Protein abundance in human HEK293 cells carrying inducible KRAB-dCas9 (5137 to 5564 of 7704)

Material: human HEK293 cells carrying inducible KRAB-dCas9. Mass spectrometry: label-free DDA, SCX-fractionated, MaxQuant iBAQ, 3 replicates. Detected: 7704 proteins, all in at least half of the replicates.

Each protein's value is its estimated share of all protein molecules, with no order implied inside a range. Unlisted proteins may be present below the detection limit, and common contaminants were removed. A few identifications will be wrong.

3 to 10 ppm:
  ABCC1 Multidrug resistance-associated protein 1 [P33527]
  ABHD16A Phosphatidylserine lipase ABHD16A [O95870]
  ACBD5 Acyl-CoA-binding domain-containing protein 5 [Q5T8D3]
  ACTMAP Actin maturation protease [Q5BKX5]
  ACY1 Aminoacylase-1 [Q03154]
  ADCY9 Adenylate cyclase type 9 [O60503]
  ADGB Androglobin [Q8N7X0]
  AGMAT Guanidino acid hydrolase, mitochondrial [Q9BSE5]
  AKTIP AKT-interacting protein [Q9H8T0]
  ALG2 Alpha-1,3/1,6-mannosyltransferase ALG2 [Q9H553]
  AMER1 APC membrane recruitment protein 1 [Q5JTC6]
  AMFR E3 ubiquitin-protein ligase AMFR [Q9UKV5]
  AMMECR1 Nuclear protein AMMECR1 [Q9Y4X0]
  ANAPC15 Anaphase-promoting complex subunit 15 [P60006]
  ANGEL2 Protein angel homolog 2 [Q5VTE6]
  ANK2 Ankyrin-2 [A0A5F9ZH19]
  ANKRD13A Ankyrin repeat domain-containing protein 13A [Q8IZ07]
  ANKRD54 Ankyrin repeat domain-containing protein 54 [Q6NXT1]
  ANTXR1 Anthrax toxin receptor 1 [Q9H6X2]
  AP5B1 AP-5 complex subunit beta-1 [Q2VPB7]
  APBB1 Amyloid beta precursor protein binding family B member 1 [O00213]
  ARFGEF2 Brefeldin A-inhibited guanine nucleotide-exchange protein 2 [Q9Y6D5]
  ARHGAP5 Rho GTPase-activating protein 5 [Q13017]
  ARV1 Protein ARV1 [Q9H2C2]
  ASB6 Ankyrin repeat and SOCS box protein 6 [Q9NWX5]
  ASPM Abnormal spindle-like microcephaly-associated protein [Q8IZT6]
  ATF3 Cyclic AMP-dependent transcription factor ATF-3 [P18847]
  ATG13 Autophagy-related protein 13 [O75143]
  ATG4C Cysteine protease ATG4C [Q96DT6]
  ATP2C1 Calcium-transporting ATPase type 2C member 1 [P98194]
  ATP8A1 Phospholipid-transporting ATPase IA [Q9Y2Q0]
  ATPAF2 ATP synthase mitochondrial F1 complex assembly factor 2 [Q8N5M1]
  AZI2 5-azacytidine-induced protein 2 [Q9H6S1]
  B9D1 B9 domain-containing protein 1 [Q9UPM9]
  BAG1 BAG family molecular chaperone regulator 1 [Q99933]
  BAIAP2 BAR/IMD domain-containing adapter protein 2 [Q9UQB8]
  BAK1 Bcl-2 homologous antagonist/killer [Q16611]
  BCDIN3D RNA 5'-monophosphate methyltransferase [Q7Z5W3]
  BECN1 Beclin-1 [Q14457]
  BLOC1S4 Biogenesis of lysosome-related organelles complex 1 subunit 4 [Q9NUP1]
  BORCS7 BLOC-1-related complex subunit 7 [Q96B45]
  BPGM Bisphosphoglycerate mutase [P07738]
  BRMS1 Breast cancer metastasis-suppressor 1 [Q9HCU9]
  BTBD2 BTB/POZ domain-containing protein 2 [Q9BX70]
  BTD Biotinidase [P43251]
  BTG2/BTG1 Protein BTG2 [P78543]
  BUB1 Mitotic checkpoint serine/threonine-protein kinase BUB1 [O43683]
  C1GALT1 Glycoprotein-N-acetylgalactosamine 3-beta-galactosyltransferase 1 [Q9NS00]
  C1orf174 UPF0688 protein C1orf174 [Q8IYL3]
  C2orf69 Mitochondrial protein C2orf69 [Q8N8R5]
  C3orf38 Uncharacterized protein C3orf38 [Q5JPI3]
  C6orf47 Uncharacterized protein C6orf47 [O95873]
  CA13 Carbonic anhydrase 13 [Q8N1Q1]
  CACUL1 CDK2-associated and cullin domain-containing protein 1 [Q86Y37]
  CBX4 E3 SUMO-protein ligase CBX4 [O00257]
  CCDC28B Coiled-coil domain-containing protein 28B [Q9BUN5]
  CCDC85B Coiled-coil domain-containing protein 85B [Q15834]
  CCDC88A Girdin [Q3V6T2]
  CDC25C M-phase inducer phosphatase 3 [P30307]
  CDCA7L Cell division cycle-associated 7-like protein [Q96GN5]
  CDH2 Cadherin-2 [P19022]
  CDK5RAP2 CDK5 regulatory subunit-associated protein 2 [Q96SN8]
  CHCHD6 MICOS complex subunit MIC25 [Q9BRQ6]
  CHN1 N-chimaerin [P15882]
  CIAO3 Cytosolic iron-sulfur assembly component 3 [Q9H6Q4]
  CINP Cyclin-dependent kinase 2-interacting protein [Q9BW66]
  CIR1 Corepressor interacting with RBPJ 1 [Q86X95]
  CITED2 Cbp/p300-interacting transactivator 2 [Q99967]
  CNOT4 CCR4-NOT transcription complex subunit 4 [O95628]
  COA5 Cytochrome c oxidase assembly factor 5 [Q86WW8]
  COG3 Conserved oligomeric Golgi complex subunit 3 [Q96JB2]
  COMMD1 COMM domain-containing protein 1 [Q8N668]
  CPPED1 Serine/threonine-protein phosphatase CPPED1 [Q9BRF8]
  CREB5 Cyclic AMP-responsive element-binding protein 5 [Q02930]
  CREBBP CREB-binding protein [Q92793]
  CROT Peroxisomal carnitine O-octanoyltransferase [Q9UKG9]
  CTNNA2 Catenin alpha-2 [P26232]
  CWF19L2 CWF19-like protein 2 [Q2TBE0]
  CYB5R4 Cytochrome b5 reductase 4 [Q7L1T6]
  CYFIP2 Cytoplasmic FMR1-interacting protein 2 [Q96F07]
  DCAF15 DDB1- and CUL4-associated factor 15 [Q66K64]
  DGUOK Deoxyguanosine kinase, mitochondrial [Q16854]
  DHRS11 Dehydrogenase/reductase SDR family member 11 [Q6UWP2]
  DIS3L2 DIS3-like exonuclease 2 [Q8IYB7]
  DLG3 Disks large homolog 3 [Q92796]
  DMTF1 Cyclin-D-binding Myb-like transcription factor 1 [Q9Y222]
  DMXL1 DmX-like protein 1 [Q9Y485]
  DNTTIP1 Deoxynucleotidyltransferase terminal-interacting protein 1 [Q9H147]
  DOLPP1 Dolichyldiphosphatase 1 [Q86YN1]
  DPY19L1 Protein C-mannosyl-transferase DPY19L1 [Q2PZI1]
  DPYSL4 Dihydropyrimidinase-related protein 4 [O14531]
  DRAM2 DNA damage-regulated autophagy modulator protein 2 [Q6UX65]
  DROSHA Ribonuclease 3 [Q9NRR4]
  DST Dystonin [Q03001]
  DTNB Dystrobrevin beta [O60941]
  DUSP12 Dual specificity protein phosphatase 12 [Q9UNI6]
  DXO Decapping and exoribonuclease protein [O77932]
  DYM Dymeclin [Q7RTS9]
  DYNC2H1 Cytoplasmic dynein 2 heavy chain 1 [Q8NCM8]
  E2F6 Transcription factor E2F6 [O75461]
  E4F1 Transcription factor E4F1 [Q66K89]
  EAF1 ELL-associated factor 1 [Q96JC9]
  ECE1 Endothelin-converting enzyme 1 [P42892]
  EGFR Epidermal growth factor receptor [P00533]
  EHBP1 EH domain-binding protein 1 [Q8NDI1]
  ELP6 Elongator complex protein 6 [Q0PNE2]
  ENPP4 Bis(5'-adenosyl)-triphosphatase ENPP4 [Q9Y6X5]
  ENTR1 Endosome-associated-trafficking regulator 1 [Q96C92]
  EPB41L5 Band 4.1-like protein 5 [Q9HCM4]
  EPN2 Epsin-2 [O95208]
  ERBIN Erbin [Q96RT1]
  ERCC4 DNA repair endonuclease XPF [Q92889]
  EXOC6B Exocyst complex component 6B [Q9Y2D4]
  FAM204A Protein FAM204A [Q9H8W3]
  FAM76B Protein FAM76B [Q5HYJ3]
  FAM83D Protein FAM83D [Q9H4H8]
  FAR2 Fatty acyl-CoA reductase 2 [Q96K12]
  FBLN1 Fibulin-1 [P23142]
  FBXL15 F-box/LRR-repeat protein 15 [Q9H469]
  FBXO17 F-box only protein 17 [Q96EF6]
  FBXO9 F-box only protein 9 [Q9UK97]
  FEZ2 Fasciculation and elongation protein zeta-2 [Q9UHY8]
  FGD6 FYVE, RhoGEF and PH domain-containing protein 6 [Q6ZV73]
  FIGNL1 Fidgetin-like protein 1 [Q6PIW4]
  FOCAD Focadhesin [Q5VW36]
  FOXP1 Forkhead box protein P1 [Q9H334]
  FUCA1 Tissue alpha-L-fucosidase [P04066]
  G2E3 G2/M phase-specific E3 ubiquitin-protein ligase [Q7L622]
  GALNT17 Polypeptide N-acetylgalactosaminyltransferase 17 [Q6IS24]
  GALT Galactose-1-phosphate uridylyltransferase [P07902]
  GATA6 Transcription factor GATA-6 [Q92908]
  GCHFR GTP cyclohydrolase 1 feedback regulatory protein [P30047]
  GDAP1 Ganglioside-induced differentiation-associated protein 1 [Q8TB36]
  GGT7 Glutathione hydrolase 7 [Q9UJ14]
  GHDC GH3 domain-containing protein [Q8N2G8]
  GK/GK3 Glycerol kinase [P32189]
  GNPTG N-acetylglucosamine-1-phosphotransferase subunit gamma [Q9UJJ9]
  GOLGA5 Golgin subfamily A member 5 [Q8TBA6]
  GORASP1 Golgi reassembly-stacking protein 1 [Q9BQQ3]
  GPAT4 Glycerol-3-phosphate acyltransferase 4 [Q86UL3]
  GPRC5A Retinoic acid-induced protein 3 [Q8NFJ5]
  GPT2 Alanine aminotransferase 2 [Q8TD30]
  GRK6 G protein-coupled receptor kinase 6 [P43250]
  GTF2H2 General transcription factor IIH subunit 2 [Q13888]
  GTSE1 G2 and S phase-expressed protein 1 [Q9NYZ3]
  HACD2 Very-long-chain (3R)-3-hydroxyacyl-CoA dehydratase 2 [Q6Y1H2]
  HASPIN Serine/threonine-protein kinase haspin [Q8TF76]
  HAUS8 HAUS augmin-like complex subunit 8 [Q9BT25]
  HECTD4 Probable E3 ubiquitin-protein ligase HECTD4 [Q9Y4D8]
  HMBOX1 Homeobox-containing protein 1 [Q6NT76]
  HSD17B8 (3R)-3-hydroxyacyl-CoA dehydrogenase [Q92506]
  HSPA2 Heat shock-related 70 kDa protein 2 [P54652]
  HTD2 Hydroxyacyl-thioester dehydratase type 2, mitochondrial [P86397]
  IFT46 Intraflagellar transport protein 46 homolog [Q9NQC8]
  IGF1R Insulin-like growth factor 1 receptor [P08069]
  IMPACT Protein IMPACT [Q9P2X3]
  INPP4A Inositol polyphosphate-4-phosphatase type I A [Q96PE3]
  INTS5 Integrator complex subunit 5 [Q6P9B9]
  INTS8 Integrator complex subunit 8 [Q75QN2]
  IP6K1 Inositol hexakisphosphate kinase 1 [Q92551]
  IQGAP3 Ras GTPase-activating-like protein IQGAP3 [Q86VI3]
  ITGB3BP Centromere protein R [Q13352]
  ITSN1 Intersectin-1 [Q15811]
  JARID2 Protein Jumonji [Q92833]
  JMJD1C Probable JmjC domain-containing histone demethylation protein 2C [Q15652]
  JMY Junction-mediating and -regulatory protein [Q8N9B5]
  KANSL2 KAT8 regulatory NSL complex subunit 2 [Q9H9L4]
  KAT2A Histone acetyltransferase KAT2A [Q92830]
  KAT5 Histone acetyltransferase KAT5 [Q92993]
  KCNAB2 Voltage-gated potassium channel subunit beta-2 [Q13303]
  KCT2 Keratinocyte-associated transmembrane protein 2 [Q8NC54]
  KCTD9 BTB/POZ domain-containing protein KCTD9 [Q7L273]
  KIAA0930 Uncharacterized protein KIAA0930 [Q6ICG6]
  KIAA1958 Uncharacterized protein KIAA1958 [Q8N8K9]
  KIF15 Kinesin-like protein KIF15 [Q9NS87]
  KIF18B Kinesin-like protein KIF18B [Q86Y91]
  KIF20B Kinesin-like protein KIF20B [Q96Q89]
  KLHL13 Kelch-like protein 13 [Q9P2N7]
  KLHL41 Kelch-like protein 41 [O60662]
  KLHL7 Kelch-like protein 7 [Q8IXQ5]
  KNL1 Outer kinetochore KNL1 complex subunit KNL1 [Q8NG31]
  KRAS GTPase KRas [P01116]
  KYAT1 Kynurenine--oxoglutarate transaminase 1 [Q16773]
  L3MBTL2 Lethal(3)malignant brain tumor-like protein 2 [Q969R5]
  LACTB Serine beta-lactamase-like protein LACTB, mitochondrial [P83111]
  LAPTM4B Lysosomal-associated transmembrane protein 4B [Q86VI4]
  LARP1B La-related protein 1B [Q659C4]
  LATS1 Serine/threonine-protein kinase LATS1 [O95835]
  LDHC L-lactate dehydrogenase C chain [P07864]
  LHPP Phospholysine phosphohistidine inorganic pyrophosphate phosphatase [Q9H008]
  LIN37 Protein lin-37 homolog [Q96GY3]
  LIN52 Protein lin-52 homolog [Q52LA3]
  LMO4 LIM domain transcription factor LMO4 [P61968]
  LRCH2 Leucine-rich repeat and calponin homology domain-containing protein 2 [Q5VUJ6]
  LRCH3 DISP complex protein LRCH3 [Q96II8]
  LRRFIP2 Leucine-rich repeat flightless-interacting protein 2 [Q9Y608]
  LRSAM1 E3 ubiquitin-protein ligase LRSAM1 [Q6UWE0]
  LUM Lumican [P51884]
  MAD2L1BP MAD2L1-binding protein [Q15013]
  MAN1A2 Mannosyl-oligosaccharide 1,2-alpha-mannosidase IB [O60476]
  MAP3K2 Mitogen-activated protein kinase kinase kinase 2 [Q9Y2U5]
  MAP3K20 Mitogen-activated protein kinase kinase kinase 20 [Q9NYL2]
  MAPKAPK5 MAP kinase-activated protein kinase 5 [Q8IW41]
  MARK1 Serine/threonine-protein kinase MARK1 [Q9P0L2]
  MB21D2 Nucleotidyltransferase MB21D2 [Q8IYB1]
  MBIP MAP3K12-binding inhibitory protein 1 [Q9NS73]
  MCAM Cell surface glycoprotein MUC18 [P43121]
  MCEE Methylmalonyl-CoA epimerase, mitochondrial [Q96PE7]
  MCM3AP Germinal-center associated nuclear protein [O60318]
  MCOLN1 Mucolipin-1 [Q9GZU1]
  MED14 Mediator of RNA polymerase II transcription subunit 14 [O60244]
  MELK Maternal embryonic leucine zipper kinase [Q14680]
  MELTF Melanotransferrin [P08582]
  METTL26 Methyltransferase-like 26 [Q96S19]
  MFSD5 Molybdate-anion transporter [Q6N075]
  MIF4GD MIF4G domain-containing protein [A9UHW6]
  MIS18A Protein Mis18-alpha [Q9NYP9]
  MKRN1 E3 ubiquitin-protein ligase makorin-1 [Q9UHC7]
  MLLT3 Protein AF-9 [P42568]
  MOB2 MOB kinase activator 2 [Q70IA6]
  MOB3B MOB kinase activator 3B [Q86TA1]
  MPP7 MAGUK p55 subfamily member 7 [Q5T2T1]
  MPRIP Myosin phosphatase Rho-interacting protein [Q6WCQ1]
  MRNIP MRN complex-interacting protein [Q6NTE8]
  MSRB3 Methionine-R-sulfoxide reductase B3 [Q8IXL7]
  MTERF4 Transcription termination factor 4, mitochondrial [Q7Z6M4]
  MTFR1 Mitochondrial fission regulator 1 [Q15390]
  MVK Mevalonate kinase [Q03426]
  MYH14 Myosin-14 [Q7Z406]
  MYO18A Unconventional myosin-XVIIIa [Q92614]
  MYO19 Unconventional myosin-XIX [Q96H55]
  N4BP1 NEDD4-binding protein 1 [O75113]
  NEPRO Nucleolus and neural progenitor protein [Q6NW34]
  NF2 Merlin [P35240]
  NGRN Neugrin [Q9NPE2]
  NKX2-4/NKX2-1 Homeobox protein Nkx-2.4 [Q9H2Z4]
  NMRAL1 NmrA-like family domain-containing protein 1 [Q9HBL8]
  NQO2 Ribosyldihydronicotinamide dehydrogenase [quinone] [P16083]
  NR3C1 Glucocorticoid receptor [P04150]
  NRDE2 Nuclear exosome regulator NRDE2 [Q9H7Z3]
  NUMBL Numb-like protein [Q9Y6R0]
  NYNRIN Protein NYNRIN [Q9P2P1]
  OPLAH 5-oxoprolinase [O14841]
  ORC1 Origin recognition complex subunit 1 [Q13415]
  OSBPL6 Oxysterol-binding protein-related protein 6 [Q9BZF3]
  OTUD7B OTU domain-containing protein 7B [Q6GQQ9]
  OXNAD1 Oxidoreductase NAD-binding domain-containing protein 1 [Q96HP4]
  PABIR1 PPP2R1A-PPP2R2A-interacting phosphatase regulator 1 [Q96E09]
  PACS1 Phosphofurin acidic cluster sorting protein 1 [Q6VY07]
  PBXIP1 Pre-B-cell leukemia transcription factor-interacting protein 1 [Q96AQ6]
  PCF11 Pre-mRNA cleavage complex 2 protein Pcf11 [O94913]
  PCIF1 mRNA (2'-O-methyladenosine-N(6)-)-methyltransferase [Q9H4Z3]
  PCYOX1L Prenylcysteine oxidase 1-like [Q8NBM8]
  PCYT2 Ethanolamine-phosphate cytidylyltransferase [Q99447]
  PDE4DIP Myomegalin [Q5VU43]
  PDZD11 PDZ domain-containing protein 11 [Q5EBL8]
  PEX10 Peroxisome biogenesis factor 10 [O60683]
  PEX16 Peroxisomal membrane protein PEX16 [Q9Y5Y5]
  PEX2 Peroxisome biogenesis factor 2 [P28328]
  PHC3 Polyhomeotic-like protein 3 [Q8NDX5]
  PHF8 Histone lysine demethylase PHF8 [Q9UPP1]
  PIAS1 E3 SUMO-protein ligase PIAS1 [O75925]
  PIAS2 E3 SUMO-protein ligase PIAS2 [O75928]
  PIAS4 E3 SUMO-protein ligase PIAS4 [Q8N2W9]
  PIP4K2A Phosphatidylinositol 5-phosphate 4-kinase type-2 alpha [P48426]
  PIR Pirin [O00625]
  PLD2 Phospholipase D2 [O14939]
  PLPP1 Phospholipid phosphatase 1 [O14494]
  POGLUT1 Protein O-glucosyltransferase 1 [Q8NBL1]
  POLG DNA polymerase subunit gamma-1 [P54098]
  POMK Protein O-mannose kinase [Q9H5K3]
  POMT1 Protein O-mannosyl-transferase 1 [Q9Y6A1]
  PPP1R3D Protein phosphatase 1 regulatory subunit 3D [O95685]
  PPP3CC Serine/threonine-protein phosphatase 2B catalytic subunit gamma isoform [P48454]
  PRKAB2 5'-AMP-activated protein kinase subunit beta-2 [O43741]
  PRMT6 Protein arginine N-methyltransferase 6 [Q96LA8]
  PRMT9 Protein arginine N-methyltransferase 9 [Q6P2P2]
  PRNP Major prion protein [P04156]
  PRR5-ARHGAP8 PRR5-ARHGAP8 readthrough [B1AHC4]
  PSD3 PH and SEC7 domain-containing protein 3 [Q9NYI0]
  PSEN1 Presenilin-1 [P49768]
  PSTPIP2 Proline-serine-threonine phosphatase-interacting protein 2 [Q9H939]
  PTPN12 Tyrosine-protein phosphatase non-receptor type 12 [Q05209]
  PUS3 tRNA pseudouridine(38/39) synthase [Q9BZE2]
  PUS7L Pseudouridylate synthase PUS7L [Q9H0K6]
  R3HCC1 R3H and coiled-coil domain-containing protein 1 [Q9Y3T6]
  RAB3A Ras-related protein Rab-3A [P20336]
  RABEP2 Rab GTPase-binding effector protein 2 [Q9H5N1]
  RABIF Guanine nucleotide exchange factor MSS4 [P47224]
  RAD51AP1 RAD51-associated protein 1 [Q96B01]
  RALGAPB Ral GTPase-activating protein subunit beta [Q86X10]
  RASA1 Ras GTPase-activating protein 1 [P20936]
  RBFA Putative ribosome-binding factor A, mitochondrial [Q8N0V3]
  RBM33 RNA-binding protein 33 [Q96EV2]
  RBP7 Retinoid-binding protein 7 [Q96R05]
  RCCD1 RCC1 domain-containing protein 1 [A6NED2]
  REEP6 Receptor expression-enhancing protein 6 [Q96HR9]
  RETREG3 Reticulophagy regulator 3 [Q86VR2]
  RFTN1 Raftlin [Q14699]
  RFXAP Regulatory factor X-associated protein [O00287]
  RNASEH1 Ribonuclease H1 [O60930]
  RNF31 E3 ubiquitin-protein ligase RNF31 [Q96EP0]
  RPL22L1 Ribosomal protein eL22-like [Q6P5R6]
  RPS6KB2 Ribosomal protein S6 kinase beta-2 [Q9UBS0]
  RPUSD1 RNA pseudouridylate synthase domain-containing protein 1 [Q9UJJ7]
  RREB1 Ras-responsive element-binding protein 1 [Q92766]
  RTKN Rhotekin [Q9BST9]
  RTN2 Reticulon-2 [O75298]
  RXRB Retinoic acid receptor RXR-beta [P28702]
  SALL2 Sal-like protein 2 [Q9Y467]
  SCRN2 Secernin-2 [Q96FV2]
  SELENON Selenoprotein N [Q9NZV5]
  SELENOO Protein adenylyltransferase SelO, mitochondrial [Q9BVL4]
  SENP8 Sentrin-specific protease 8 [Q96LD8]
  SERF1A Small EDRK-rich factor 1 [O75920]
  SERGEF Secretion-regulating guanine nucleotide exchange factor [Q9UGK8]
  SETMAR Histone-lysine N-methyltransferase SETMAR [Q53H47]
  SFRP2 Secreted frizzled-related protein 2 [Q96HF1]
  SH3GL3 Endophilin-A3 [Q99963]
  SIAH1 E3 ubiquitin-protein ligase SIAH1 [Q8IUQ4]
  SIL1 Nucleotide exchange factor SIL1 [Q9H173]
  SIRT6 NAD-dependent protein deacylase sirtuin-6 [Q8N6T7]
  SLAIN2 SLAIN motif-containing protein 2 [Q9P270]
  SLC12A4 Solute carrier family 12 member 4 [Q9UP95]
  SLC15A4 Solute carrier family 15 member 4 [Q8N697]
  SLC19A1 Reduced folate transporter [P41440]
  SLC19A2 Thiamine transporter 1 [O60779]
  SLC25A15 Mitochondrial ornithine transporter 1 [Q9Y619]
  SLC25A36 Solute carrier family 25 member 36 [Q96CQ1]
  SLC27A2 Long-chain fatty acid transport protein 2 [O14975]
  SLC35F2 Solute carrier family 35 member F2 [Q8IXU6]
  SLC38A1 Sodium-coupled neutral amino acid symporter 1 [Q9H2H9]
  SLC38A7 Sodium-coupled neutral amino acid transporter 7 [Q9NVC3]
  SLC38A9 Neutral amino acid transporter 9 [Q8NBW4]
  SLC39A1 Zinc transporter ZIP1 [Q9NY26]
  SLC39A10 Zinc transporter ZIP10 [Q9ULF5]
  SMAD5 Mothers against decapentaplegic homolog 5 [Q99717]
  SMARCAL1 SWI/SNF-related matrix-associated actin-dependent regulator of chromatin subfamily A-like protein 1 [Q9NZC9]
  SMG1 Serine/threonine-protein kinase SMG1 [Q96Q15]
  SMG5 Nonsense-mediated mRNA decay factor SMG5 [Q9UPR3]
  SMG7 Nonsense-mediated mRNA decay factor SMG7 [Q92540]
  SMPDL3A Cyclic GMP-AMP phosphodiesterase SMPDL3A [Q92484]
  SNAP47 Synaptosomal-associated protein 47 [Q5SQN1]
  SNX7 Sorting nexin-7 [Q9UNH6]
  SNX8 Sorting nexin-8 [Q9Y5X2]
  SOWAHC Ankyrin repeat domain-containing protein SOWAHC [Q53LP3]
  SOX2 Transcription factor SOX-2 [P48431]
  SPAST Spastin [Q9UBP0]
  SPATA33 Spermatogenesis-associated protein 33 [Q96N06]
  SPDL1 Protein Spindly [Q96EA4]
  SPECC1L Cytospin-A [Q69YQ0]
  SPTBN2 Spectrin beta chain, non-erythrocytic 2 [O15020]
  SPTY2D1 Protein SPT2 homolog [Q68D10]
  SQSTM1 Sequestosome-1 [Q13501]
  STBD1 Starch-binding domain-containing protein 1 [O95210]
  STYX Serine/threonine/tyrosine-interacting protein [Q8WUJ0]
  SUOX Sulfite oxidase, mitochondrial [P51687]
  SYNE2 Nesprin-2 [Q8WXH0]
  TADA3 Transcriptional adapter 3 [O75528]
  TAF13 Transcription initiation factor TFIID subunit 13 [Q15543]
  TAF1D TATA box-binding protein-associated factor RNA polymerase I subunit D [Q9H5J8]
  TAOK1 Serine/threonine-protein kinase TAO1 [Q7L7X3]
  TARBP1 tRNA (guanosine(18)-2'-O)-methyltransferase TARBP1 [Q13395]
  TBC1D31 TBC1 domain family member 31 [Q96DN5]
  TDG G/T mismatch-specific thymine DNA glycosylase [Q13569]
  TEFM Transcription elongation factor, mitochondrial [Q96QE5]
  TENT4B Terminal nucleotidyltransferase 4B [Q8NDF8]
  TERF1 Telomeric repeat-binding factor 1 [P54274]
  TGS1 Trimethylguanosine synthase [Q96RS0]
  THAP4 Peroxynitrite isomerase THAP4 [Q8WY91]
  THEM4 Acyl-coenzyme A thioesterase THEM4 [Q5T1C6]
  THUMPD2 U6 snRNA (guanine-N(2))-methyltransferase THUMPD2 [Q9BTF0]
  TJAP1 Tight junction-associated protein 1 [Q5JTD0]
  TLK1 Serine/threonine-protein kinase tousled-like 1 [Q9UKI8]
  TM9SF1 Transmembrane 9 superfamily member 1 [O15321]
  TMED3 Transmembrane emp24 domain-containing protein 3 [Q9Y3Q3]
  TMEM181 Transmembrane protein 181 [Q9P2C4]
  TMEM223 Transmembrane protein 223 [A0PJW6]
  TMEM237 Transmembrane protein 237 [Q96Q45]
  TMEM242 Transmembrane protein 242 [Q9NWH2]
  TMEM245 Transmembrane protein 245 [Q9H330]
  TMEM63A Mechanosensitive cation channel TMEM63A [O94886]
  TMX4 Thioredoxin-related transmembrane protein 4 [Q9H1E5]
  TOM1L1 TOM1-like protein 1 [O75674]
  TOR1B Torsin-1B [O14657]
  TPBG Trophoblast glycoprotein [Q13641]
  TRPC4AP Short transient receptor potential channel 4-associated protein [Q8TEL6]
  TSPAN3 Tetraspanin-3 [O60637]
  TUFT1 Tuftelin [Q9NNX1]
  UBAC2 Ubiquitin-associated domain-containing protein 2 [Q8NBM4]
  UBE3D E3 ubiquitin-protein ligase E3D [Q7Z6J8]
  UBR2 E3 ubiquitin-protein ligase UBR2 [Q8IWV8]
  UBTD1 Ubiquitin domain-containing protein 1 [Q9HAC8]
  UBXN8 UBX domain-containing protein 8 [O00124]
  UPP1 Uridine phosphorylase 1 [Q16831]
  USP25 Ubiquitin carboxyl-terminal hydrolase 25 [Q9UHP3]
  USP30 Ubiquitin carboxyl-terminal hydrolase 30 [Q70CQ3]
  USP46/USP12 Ubiquitin carboxyl-terminal hydrolase 46 [P62068]
  VEZT Vezatin [Q9HBM0]
  VPS13A Intermembrane lipid transfer protein VPS13A [Q96RL7]
  VPS39 Vam6/Vps39-like protein [Q96JC1]
  WDR13 WD repeat-containing protein 13 [Q9H1Z4]
  WDR45 WD repeat domain phosphoinositide-interacting protein 4 [Q9Y484]
  WDR59 GATOR2 complex protein WDR59 [Q6PJI9]
  WDR73 Integrator complex assembly factor WDR73 [Q6P4I2]
  WDSUB1 WD repeat, SAM and U-box domain-containing protein 1 [Q8N9V3]
  XIAP E3 ubiquitin-protein ligase XIAP [P98170]
  XIRP2 Xin actin-binding repeat-containing protein 2 [A4UGR9]
  ZBTB11 Zinc finger and BTB domain-containing protein 11 [O95625]
  ZBTB14 Zinc finger and BTB domain-containing protein 14 [O43829]
  ZBTB24 Zinc finger and BTB domain-containing protein 24 [O43167]
  ZDHHC20 Palmitoyltransferase ZDHHC20 [Q5W0Z9]
  ZFAND3 AN1-type zinc finger protein 3 [Q9H8U3]
  ZFX/ZFY Zinc finger X-chromosomal protein [P17010]
  ZHX1 Zinc fingers and homeoboxes protein 1 [Q9UKY1]
  ZNF131 Zinc finger protein 131 [P52739]
  ZNF143 Zinc finger protein 143 [P52747]
  ZNF414 Zinc finger protein 414 [Q96IQ9]
  ZNF451 E3 SUMO-protein ligase ZNF451 [Q9Y4E5]
  ZNF483 Zinc finger protein 483 [Q8TF39]
  ZNF503 Zinc finger protein 503 [Q96F45]
  ZNF512B Zinc finger protein 512B [Q96KM6]
  ZNF574 Zinc finger protein 574 [Q6ZN55]
  ZNF655 Zinc finger protein 655 [Q8N720]
  ZNF668 Zinc finger protein 668 [Q96K58]
  ZNF791 Zinc finger protein 791 [Q3KP31]
  ZNF90 Zinc finger protein 90 [Q03938]
  ZNG1A/ZNG1C/ZNG1E Zinc-regulated GTPase metalloprotein activator 1A [Q9BRT8]